== Homo sapiens Kelch-like protein 8 (KLHL8) [Q9P2G9] ==

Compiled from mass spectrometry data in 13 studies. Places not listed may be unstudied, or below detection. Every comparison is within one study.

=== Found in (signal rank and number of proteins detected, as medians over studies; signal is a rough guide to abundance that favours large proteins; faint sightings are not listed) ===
  D283 Med cells [no. 4300 of 9600 (1 study)]
  cancer cell lines [no. 4600 of 7300 (1 study)]
  HCT116 cells [no. 4900 of 8100 (4 studies, 3600 to 7200)]
  kidney tubular epithelial cells [no. 6200 of 9200 (1 study)]

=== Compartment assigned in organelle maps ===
  cytosol [NCI-H727 cells]

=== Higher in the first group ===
  MLN4924 (2 µM, 24 h) vs DMSO — human HEK293T cells — 2.5-fold (n=3)
  chronic heat stress 39 °C for 1 day vs 37 °C, Hsp90α knockout — human HEK293T cells — 1.5-fold (n=3)
  chronic heat stress 39 °C for 4 days vs 37 °C, Hsp90α knockout — human HEK293T cells — 1.9-fold (n=3)

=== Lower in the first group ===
  palbociclib (7 days) vs DMSO, in serum-containing medium — human MDA-MB-231 breast cancer cells — 1.4-fold (n=2)
  10 µM TBBPA vs DMSO (8 days) — in vitro differentiated human SGBS adipocytes — 2.9-fold (n=4)

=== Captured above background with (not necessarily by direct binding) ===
  anti-IGF2BP3 pull-down vs control IgG, DMSO vehicle — anti-IGF2BP3 or control IgG immunoprecipitates from human HCT116 cells — quantified only in IGF2BP3 DMSO (n=3)
  anti-IGF2BP3 pull-down vs control IgG, tunicamycin — anti-IGF2BP3 or control IgG immunoprecipitates from human HCT116 cells — quantified only in IGF2BP3 tunicamycin (n=3)
  anti-IGF2BP3 pull-down with RNase wash vs control IgG, DMSO vehicle — anti-IGF2BP3 or control IgG immunoprecipitates from human HCT116 cells — quantified only in IGF2BP3 DMSO RNase (n=3)